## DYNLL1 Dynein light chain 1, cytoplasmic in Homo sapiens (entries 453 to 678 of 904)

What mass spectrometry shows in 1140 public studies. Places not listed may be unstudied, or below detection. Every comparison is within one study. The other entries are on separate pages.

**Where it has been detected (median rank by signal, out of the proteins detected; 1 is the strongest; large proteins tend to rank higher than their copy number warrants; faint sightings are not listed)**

* CD34+ bone marrow cells | no. 1200 of 4100 (1 study)
* C-28/I2 cells | no. 1200 of 3800 (1 study)
* iPSC-derived microglia | no. 1600 of 6500 (3 studies, 1200 to 1600)
* ARPE-19 cells | no. 1800 of 8300 (1 study)
* HFFF-TERT fibroblasts (Homo sapiens with Vaccinia virus) | no. 1600 of 6900 (2 studies, 1400 to 1800)
* glioblastoma cells | no. 1400 of 5200 (4 studies, 490 to 2900)
* tear fluid and conjunctival cells | no. 640 of 1100 (1 study)
* tumor-associated macrophages | no. 1300 of 4700 (2 studies, 1000 to 1600)
* 1BR3-hTERT cells | no. 1700 of 7400 (1 study)
* MOLM-13 cells | no. 1700 of 7600 (2 studies, 1300 to 2100)
* MM.1S cells | no. 1400 of 5400 (7 studies, 340 to 5200)
* 3D intestinal model | no. 640 of 1100 (1 study)
* MKN45 cells | no. 960 of 2400 (1 study)
* A549 cells (Homo sapiens with Influenza A virus) | no. 1800 of 8600 (3 studies, 560 to 2600)
* SK-N-SH cells (Homo sapiens with Severe acute respiratory syndrome coronavirus 2) | no. 1300 of 4600 (1 study)
* Caco-2 cells (Homo sapiens with Severe acute respiratory syndrome coronavirus 2) | no. 1400 of 5100 (4 studies, 1200 to 1800)
* UT-7 cells | no. 1500 of 5900 (1 study)
* myospheres | no. 980 of 2500 (1 study)
* Panc 10.05 cells | no. 1500 of 5500 (1 study)
* OMM2.5 cells | no. 1200 of 3400 (1 study)
* bone marrow mesenchymal stem cells | no. 1300 of 4000 (3 studies, 1000 to 4500)
* SW48 cells | no. 1200 of 3400 (1 study)
* HEK293 Flp-In cells | no. 1800 of 8400 (1 study)
* neural stem cell spheroids | no. 1000 of 2600 (1 study)
* SD-1 cells | no. 1500 of 5700 (1 study)
* Patu-T cells | no. 1100 of 2800 (1 study)
* GSC456 glioblastoma stem cells | no. 1700 of 7000 (1 study)
* T-ALL cells | no. 1400 of 4800 (2 studies, 1200 to 1600)
* KG-1a cells | no. 1600 of 6000 (1 study)
* HGEK-16 gingival keratinocytes (Homo sapiens with Aggregatibacter actinomycetemcomitans) | no. 1200 of 3300 (1 study)
* pericytes (Homo sapiens with Severe acute respiratory syndrome coronavirus 2) | no. 1700 of 6500 (1 study)
* HFFF-TERT fibroblasts (Homo sapiens with human cytomegalovirus) | no. 1600 of 5800 (1 study)
* Caco-2 cells | no. 1200 of 3600 (4 studies, 150 to 1600)
* MEL202 R625G-DEG cells | no. 1800 of 7900 (1 study)
* SeAx cells | no. 1200 of 3500 (1 study)
* U2OS cells | no. 1600 of 5900 (14 studies, middle half 620 to 1900)
* UPMM3 cells | no. 1200 of 3200 (1 study)
* prefrontal cortex | no. 1900 of 8500 (1 study)
* UPMM2 cells | no. 1100 of 3000 (1 study)
* BeWo b30 cells | no. 1300 of 4000 (1 study)
* CD4+ T cells | no. 1800 of 7700 (2 studies, 1600 to 2100)
* synovial fibroblasts | no. 1300 of 4100 (2 studies, 1000 to 1600)
* iPSC-derived macrophages | no. 1400 of 4500 (4 studies, 920 to 1400)
* fibroblasts | no. 1600 of 5700 (4 studies, 470 to 1900)
* ileum | no. 1300 of 3500 (1 study)
* COR-L24 cells | no. 1900 of 8500 (1 study)
* Kasumi-1 cells | no. 1400 of 4500 (3 studies, 1200 to 1500)
* HT-1080 cells | no. 1900 of 8200 (3 studies, 580 to 2300)
* naive pluripotent stem cells | no. 1400 of 4300 (1 study)
* prostate | no. 1400 of 4700 (2 studies, 1200 to 1700)
* NUGC-4 cells | no. 1000 of 2300 (1 study)
* liver | no. 1500 of 4900 (15 studies, middle half 950 to 2500)
* HFE145 cells | no. 1100 of 2400 (1 study)
* SF188 cells | no. 1100 of 2800 (1 study)
* UPMD2 cells | no. 1200 of 3200 (1 study)
* fibroblasts (Homo sapiens with human cytomegalovirus) | no. 1800 of 6600 (1 study)
* differentiated neural progenitor cells | no. 1700 of 5900 (1 study)
* breast tumor | no. 1500 of 4600 (5 studies, 380 to 2900)
* iPSC-derived cortical neurons | no. 1600 of 5500 (2 studies, 330 to 2900)
* EOL-1 cells | no. 1700 of 5900 (1 study)
* sonicate fluid | no. 1200 of 2700 (1 study)
* brain microvascular endothelial cells | no. 1500 of 4900 (5 studies, 600 to 3100)
* UMRC-2 cells | no. 1100 of 2400 (1 study)
* internal thoracic artery endothelial cells | no. 1200 of 3000 (1 study)
* SIG-M5 cells | no. 1700 of 5800 (1 study)
* pelvis bone marrow | no. 1700 of 5500 (1 study)
* Ewing sarcoma xenograft tumors (Homo sapiens with Mus musculus) | no. 1700 of 5600 (1 study)
* NCI-H1975 cells | no. 2000 of 7900 (1 study)
* MCF7-TR cells | no. 800 of 1300 (1 study)
* SUIT-2.028 cells | no. 940 of 1700 (1 study)
* heart | no. 1300 of 3500 (4 studies, 580 to 2600)
* Purkinje cells | no. 1300 of 3400 (1 study)
* intestine | no. 1000 of 2200 (1 study)
* cortical plate | no. 1100 of 2600 (1 study)
* iPS cells | no. 1400 of 3800 (4 studies, 620 to 1500)
* cultured adipocytes | no. 1800 of 6000 (1 study)
* OCI-AML3 cells | no. 1500 of 4300 (3 studies, 280 to 1700)
* epidermal keratinocytes | no. 1000 of 2100 (2 studies, 550 to 1500)
* OCI-AML2 cells | no. 1700 of 5200 (2 studies, 1500 to 1900)
* H4 cells | no. 1600 of 5100 (1 study)
* honeycomb cyst airway | no. 1400 of 3500 (1 study)
* Expi293F cells | no. 1300 of 3400 (1 study)
* HEL92.1.7 cells | no. 1800 of 5800 (1 study)
* UM-UC-3 cells | no. 1500 of 4100 (2 studies, 1400 to 1600)
* OCI-AML5 cells | no. 1800 of 5900 (1 study)
* temporal cortex | no. 1700 of 5300 (1 study)
* SW1463 cells | no. 2200 of 8600 (1 study)
* meninges | no. 1100 of 2400 (1 study)
* podocytes | no. 1200 of 2400 (1 study)
* pericytes (Homo sapiens with Human immunodeficiency virus 1 with Severe acute respiratory syndrome coronavirus 2) | no. 1900 of 6500 (1 study)
* Hs68 cells | no. 800 of 1200 (1 study)
* monocyte-derived dendritic cells | no. 1100 of 2100 (1 study)
* KG-1 cells | no. 1800 of 6000 (1 study)
* Calu-3 cells | no. 2000 of 7400 (2 studies, 1400 to 2700)
* heart left ventricle | no. 1800 of 5500 (3 studies, 760 to 3200)
* PLB-985 cells | no. 1800 of 5900 (1 study)
* cartilage chondrocytes | no. 1300 of 3100 (1 study)
* MM6 cells | no. 1800 of 5900 (1 study)
* thoracic aorta | no. 2000 of 6800 (1 study)
* NCI-H1568 cells | no. 2000 of 7200 (1 study)
* monocytes | no. 1400 of 3400 (2 studies, 1000 to 1800)
* HL-60 cells | no. 1800 of 5500 (4 studies, 1200 to 2300)
* NCM460 cells | no. 890 of 1300 (1 study)
* iPSC-derived astrocytes (Homo sapiens with JC polyomavirus) | no. 2100 of 7600 (1 study)
* PL-21 cells | no. 1800 of 5700 (1 study)
* HBLAK cells | no. 1200 of 2400 (1 study)
* skull | no. 1800 of 5100 (1 study)
* cancer cell lines | no. 2000 of 6900 (2 studies, 1400 to 2600)
* luminal progenitor cells | no. 1900 of 5800 (1 study)
* fibroblasts (Homo sapiens with Human betaherpesvirus 5) | no. 2100 of 6900 (1 study)
* primary hepatocytes | no. 1800 of 5400 (2 studies, 1700 to 1900)
* HPNE cells | no. 1800 of 4900 (1 study)
* mammary epithelial and breast cancer cell lines | no. 1600 of 4300 (1 study)
* dental plaque (microbial community with Homo sapiens) | no. 1200 of 2500 (1 study)
* LM3 cells | no. 1800 of 5300 (1 study)
* HLE-B3 cells | no. 1700 of 4600 (1 study)
* low-grade serous ovarian carcinoma cell lines | no. 1900 of 5500 (1 study)
* HEL cells | no. 1900 of 5500 (1 study)
* H460 cells | no. 2100 of 6500 (1 study)
* MCF7 and T47D cells | no. 2200 of 7400 (1 study)
* KYSE-270 cells | no. 2300 of 8300 (1 study)
* motor cortex | no. 1400 of 3000 (1 study)
* iPSC-derived neural cells | no. 2300 of 8300 (1 study)
* cortical organoids | no. 1800 of 4800 (3 studies, 1100 to 2200)
* iPSC-derived retinal pigment epithelium | no. 2300 of 7600 (1 study)
* pericytes | no. 2100 of 6500 (1 study)
* RT-112 cells | no. 1300 of 2600 (1 study)
* adrenal medulla | no. 1300 of 2400 (1 study)
* HFFF-TERT fibroblasts (Homo sapiens with Human betaherpesvirus 5) | no. 2200 of 7000 (2 studies, 1600 to 2800)
* intermediate monocytes | no. 1700 of 4100 (1 study)
* urine | no. 1300 of 2300 (2 studies, 1000 to 1500)
* dermis | no. 1100 of 1800 (2 studies, 540 to 1700)
* AC16 cells (Homo sapiens with Severe acute respiratory syndrome coronavirus 2) | no. 1800 of 4400 (1 study)
* amygdala | no. 1100 of 1700 (1 study)
* SKM-1 cells | no. 2100 of 6000 (1 study)
* HCA2 fibroblasts | no. 1200 of 2000 (1 study)
* jejunal enterocytes | no. 2200 of 6200 (1 study)
* D283 Med cells | no. 2700 of 9600 (1 study)
* fibroblastic foci | no. 1400 of 2700 (1 study)
* hTERT RPE-1 cells | no. 2300 of 7100 (3 studies, 340 to 2600)
* iPSC-derived podocytes | no. 1600 of 3400 (1 study)
* ME-1 cells | no. 2100 of 5800 (1 study)
* neutrophils | no. 1600 of 3200 (3 studies, 1400 to 1900)
* TEX cells | no. 2300 of 6800 (1 study)
* skeletal muscle | no. 1500 of 3000 (3 studies, 460 to 2000)
* jejunal mucosa | no. 2300 of 6400 (1 study)
* stem cell-derived cerebral organoids | no. 2100 of 5600 (1 study)
* 92-1 cells | no. 1500 of 2900 (1 study)
* LNCaP cells | no. 2300 of 6400 (4 studies, 430 to 3100)
* breast cell lines | no. 1400 of 2300 (1 study)
* memory T cells | no. 2100 of 5500 (1 study)
* LM2 cells | no. 2500 of 7400 (1 study)
* BT-20 cells | no. 2600 of 8100 (1 study)
* blood neutrophils | no. 1800 of 4100 (5 studies, 560 to 2700)
* Huh7 cells (Homo sapiens with MERS coronavirus) | no. 2400 of 6900 (1 study)
* kidney | no. 1600 of 2800 (2 studies, 1500 to 1600)
* EA.hy926 cells | no. 2600 of 7900 (2 studies, 1300 to 3900)
* blood platelets | no. 1300 of 1900 (3 studies, 540 to 1700)
* Flp-In 293 cells | no. 2600 of 7700 (1 study)
* embryonic stem cells | no. 2100 of 5100 (5 studies, 470 to 2900)
* Mono-Mac-6 cells | no. 2300 of 6000 (1 study)
* trophectoderm stem cells | no. 1600 of 3000 (1 study)
* thymus | no. 1700 of 3100 (1 study)
* SNU-C5 cells (Homo sapiens with Escherichia coli) | no. 2900 of 9100 (1 study)
* thyroid gland | no. 1900 of 4000 (1 study)
* GAMG cells | no. 2600 of 7000 (2 studies, 1100 to 4000)
* right atrium | no. 2200 of 5200 (2 studies, 2100 to 2400)
* bone marrow stromal stem cells | no. 1900 of 3700 (1 study)
* AML blasts | no. 2400 of 5800 (2 studies, 1300 to 3400)
* 3D bone model | no. 1800 of 3300 (1 study)
* K029A cells | no. 2600 of 6600 (1 study)
* SNU-C5 cells | no. 2800 of 8000 (1 study)
* CD4+CCR6+ T cells | no. 2200 of 5000 (1 study)
* proximal tubular epithelial cells | no. 2500 of 6400 (1 study)
* PC-3 and PC-3M cells | no. 1600 of 2600 (1 study)
* ChiPS4 cells | no. 2000 of 3900 (1 study)
* RD cells (Homo sapiens with Enterovirus A71) | no. 1600 of 2600 (1 study)
* pancreatic tumor epithelium | no. 1800 of 3200 (1 study)
* medulloblastoma | no. 2800 of 7700 (2 studies, 960 to 4700)
* ERα-CALUX cells | no. 2200 of 4700 (1 study)
* choroid plexus organoids | no. 2600 of 6300 (1 study)
* midbrain organoids | no. 2600 of 6300 (1 study)
* foreskin fibroblasts | no. 2400 of 5100 (2 studies, 370 to 4400)
* dermal microvascular endothelial cells | no. 2800 of 6700 (2 studies, 1300 to 4200)
* left atrium | no. 2500 of 5300 (1 study)
* SET-2 cells | no. 2600 of 5900 (1 study)
* NCI-H838 cells | no. 1900 of 3100 (1 study)
* lymphoblastoid cells | no. 2100 of 3600 (2 studies, 1600 to 2600)
* vertebra | no. 2600 of 5700 (1 study)
* dermal lymphatic endothelial cells | no. 2400 of 4600 (1 study)
* intrahepatic cholangiocarcinoma cell lines | no. 1800 of 2700 (1 study)
* Hs 578T cells | no. 2600 of 5600 (2 studies, 2400 to 2800)
* TT cells | no. 3100 of 8100 (1 study)
* SaOS-2 cells | no. 2900 of 7000 (1 study)
* VCaP cells | no. 2800 of 6300 (2 studies, 2400 to 3200)
* MD55A3 cells | no. 3100 of 7700 (1 study)
* CD8+ T cells | no. 1900 of 2900 (1 study)
* BxPC-3 cells | no. 2100 of 3300 (3 studies, 620 to 2200)
* MUTZ-3 cells | no. 2300 of 4200 (1 study)
* olfactory neuroepithelial cells | no. 2000 of 2900 (1 study)
* iPSC-derived neuronal cells | no. 3200 of 7600 (1 study)
* HCC1937 cells | no. 2400 of 4100 (1 study)
* OMM2.3 cells | no. 2200 of 3300 (1 study)
* VL-17A cells | no. 3100 of 6100 (1 study)
* MAST109 cells | no. 3900 of 8700 (1 study)
* osteoblasts | no. 3500 of 7100 (1 study)
* kidney tubulointerstitium | no. 3400 of 6800 (1 study)
* SCaBER cells | no. 3100 of 5400 (1 study)
* GP2d cells | no. 3300 of 6200 (1 study)
* iPSC-derived cardioids | no. 2800 of 4600 (1 study)
* kidney tubules | no. 3000 of 5000 (1 study)
* microglia | no. 3600 of 7200 (1 study)
* iPSC-derived endothelial cells | no. 3500 of 6700 (1 study)
* KM12L4a cells | no. 3200 of 5600 (1 study)
* carotid atherosclerotic plaque | no. 2900 of 4400 (1 study)
* aortic smooth muscle cells | no. 3200 of 5300 (1 study)
* metastatic pancreatic ductal adenocarcinoma tumor | no. 3700 of 7000 (1 study)
* Mast97 cells | no. 4200 of 8700 (1 study)
* placenta barrier model | no. 3900 of 7000 (1 study)
* KCNR cells | no. 4500 of 8700 (1 study)
* DU145 cells | no. 3800 of 6200 (2 studies, 3700 to 3800)
* embryoid bodies | no. 4100 of 7200 (1 study)
* RC-K8 cells | no. 4400 of 7800 (1 study)
* naive T cells | no. 3700 of 5400 (1 study)
* skin tumor | no. 4100 of 6500 (1 study)
* TIG-3 cells | no. 4200 of 6700 (1 study)